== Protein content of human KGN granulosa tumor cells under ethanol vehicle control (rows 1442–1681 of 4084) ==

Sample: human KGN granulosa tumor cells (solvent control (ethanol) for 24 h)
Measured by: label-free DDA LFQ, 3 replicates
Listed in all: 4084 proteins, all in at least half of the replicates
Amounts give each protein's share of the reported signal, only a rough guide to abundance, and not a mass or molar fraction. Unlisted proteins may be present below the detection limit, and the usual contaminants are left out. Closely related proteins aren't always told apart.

TSPO; 80 ppm
CELF1; 80 ppm
BRIX1; 80 ppm
PC; 80 ppm
UCHL3; 80 ppm
MCM2; 79 ppm
SAE1; 79 ppm
SEC16A; 79 ppm
ADD1; 79 ppm
ABCC4; 79 ppm
NUP133; 79 ppm
PDXK; 79 ppm
COPS5; 79 ppm
DAP; 79 ppm
SKIC3; 79 ppm
CUL2; 78 ppm
EXOC7; 78 ppm
AP3M1; 78 ppm
VPS4B; 78 ppm
MARCKSL1; 78 ppm
PFAS; 78 ppm
HIBADH; 78 ppm
CBX5; 78 ppm
NSUN2; 78 ppm
IRGQ; 78 ppm
PLXNB2; 77 ppm
RALA; 77 ppm
ACOX1; 77 ppm
CPOX; 77 ppm
ATP6V0D1; 77 ppm
ROCK2; 77 ppm
TSG101; 77 ppm
PDP1; 77 ppm
ALDH3A2; 77 ppm
DYNLT3; 77 ppm
WLS; 77 ppm
ANKFY1; 77 ppm
SLIRP; 77 ppm
ATP5PF; 77 ppm
PTGR1; 76 ppm
RRAD; 76 ppm
PCYT1A; 76 ppm
RPA2; 76 ppm
MYBBP1A; 76 ppm
EPHB2; 76 ppm
RPA3; 76 ppm
ZNF207; 76 ppm
SMAD3; 75 ppm
MMP14; 75 ppm
MIA3; 75 ppm
HRAS; 75 ppm
SART3; 75 ppm
EIF2AK2; 75 ppm
THOP1; 75 ppm
SACM1L; 75 ppm
MTA2; 75 ppm
ACAD9; 75 ppm
KCTD12; 75 ppm
JPT2; 75 ppm
GOPC; 74 ppm
HEATR1; 74 ppm
TMEM214; 74 ppm
ARHGAP17; 74 ppm
APP; 74 ppm
CNPY2; 74 ppm
EPS15; 74 ppm
RAB34; 74 ppm
GMFB; 74 ppm
HMGN1; 74 ppm
MCM7; 74 ppm
GBP2; 73 ppm
BZW2; 73 ppm
PFDN6; 73 ppm
EWSR1; 73 ppm
ROCK1; 73 ppm
CUL3; 73 ppm
SUN1; 73 ppm
ERLEC1; 73 ppm
BAG6; 73 ppm
HMGCS1; 73 ppm
TAP2; 73 ppm
MCM4; 73 ppm
PTMS; 73 ppm
SRSF9; 73 ppm
CCAR1; 72 ppm
DLG1; 72 ppm
PSIP1; 72 ppm
MEX3D; 72 ppm
PTPN11; 72 ppm
ARL8A; 72 ppm
NDUFA5; 72 ppm
BAX; 72 ppm
CCDC50; 72 ppm
DDX19A/DDX19B; 72 ppm
NCSTN; 72 ppm
METAP2; 72 ppm
RBM12; 72 ppm
ABRACL; 72 ppm
NIPSNAP1; 71 ppm
CTSC; 71 ppm
PTPN23; 71 ppm
NSDHL; 71 ppm
GSTM3; 71 ppm
TFAM; 71 ppm
LDLR; 71 ppm
PDLIM3; 71 ppm
MMS19; 71 ppm
ARFIP1; 71 ppm
RAB21; 71 ppm
SCAMP3; 71 ppm
ITGB3; 70 ppm
DDX42; 70 ppm
IAH1; 70 ppm
SUN2; 70 ppm
MCCC2; 70 ppm
NENF; 70 ppm
PTPN14; 70 ppm
MT2A/MT1X/MT1G; 70 ppm
PITPNB; 70 ppm
PPP2R5D; 69 ppm
UAP1; 69 ppm
ITPA; 69 ppm
UBE3C; 69 ppm
AP1B1; 69 ppm
HNRNPLL; 69 ppm
RER1; 69 ppm
NCEH1; 69 ppm
PNN; 68 ppm
NDUFS2; 68 ppm
EXOC1; 68 ppm
GIT2; 68 ppm
HSDL2; 68 ppm
IPO4; 68 ppm
MAP2K2; 68 ppm
PRRC1; 68 ppm
PIN1; 68 ppm
ECH1; 68 ppm
DAZAP1; 68 ppm
IDI1; 68 ppm
STK10; 68 ppm
TCOF1; 68 ppm
VBP1; 67 ppm
MAP4K4; 67 ppm
STRN3; 67 ppm
ELOB; 67 ppm
BPNT1; 67 ppm
ATP6V1C1; 67 ppm
CIAPIN1; 66 ppm
RAB35; 66 ppm
UBE2K; 66 ppm
AHCYL1; 66 ppm
NIPSNAP3A; 66 ppm
CASP3; 66 ppm
HTRA1; 66 ppm
DOCK5; 65 ppm
FYCO1; 65 ppm
FKBP2; 65 ppm
PRPF4; 65 ppm
LRIG1; 65 ppm
LAMTOR5; 65 ppm
SEC61B; 65 ppm
WDFY1; 65 ppm
SNX12; 65 ppm
PDCD6; 65 ppm
CYB5A; 65 ppm
LANCL1; 65 ppm
EXOC5; 65 ppm
DHX30; 65 ppm
CYC1; 65 ppm
MRPL37; 64 ppm
SCYL1; 64 ppm
RDH11; 64 ppm
KPNA2; 64 ppm
GMPPA; 64 ppm
UBXN1; 64 ppm
DRG1; 64 ppm
VCAN; 63 ppm
NUP214; 63 ppm
TBL2; 63 ppm
ADI1; 63 ppm
STT3B; 63 ppm
PMPCB; 63 ppm
OSBPL8; 63 ppm
SEC63; 63 ppm
YES1; 63 ppm
SRSF6; 63 ppm
DAD1; 62 ppm
QKI; 62 ppm
HM13; 62 ppm
TBCD; 62 ppm
GAPVD1; 62 ppm
SUMF2; 62 ppm
OCIAD1; 62 ppm
LBR; 62 ppm
ARHGAP35; 62 ppm
GOLGA2; 62 ppm
WASHC5; 62 ppm
SRSF10; 62 ppm
GFM1; 62 ppm
RASA1; 62 ppm
RHOA; 62 ppm
APPL2; 62 ppm
LNPEP; 62 ppm
CD47; 62 ppm
AFDN; 62 ppm
LPCAT2; 62 ppm
BCAT2; 61 ppm
IDH3B; 61 ppm
EEF1E1; 61 ppm
ITPR3; 61 ppm
PPIF; 61 ppm
CMBL; 61 ppm
GRSF1; 61 ppm
DYNLRB1; 61 ppm
CASK; 61 ppm
TPP1; 61 ppm
LRRC40; 61 ppm
TCEA1; 61 ppm
UBXN4; 61 ppm
MCM6; 61 ppm
ADGRE5; 60 ppm
ATP6V1H; 60 ppm
HAT1; 60 ppm
MAVS; 60 ppm
SNRPF; 60 ppm
HMGA1; 60 ppm
MAP1LC3B/MAP1LC3B2; 60 ppm
HCFC1; 60 ppm
ACP1; 60 ppm
SNRPG/SNRPGP15; 60 ppm
LAMTOR1; 60 ppm
CUL5; 60 ppm
EIF3K; 60 ppm
RHOT2; 59 ppm
SRSF11; 59 ppm
SUMO1; 59 ppm
SLC16A1; 59 ppm
GAA; 59 ppm
SNW1; 59 ppm
DHX29; 59 ppm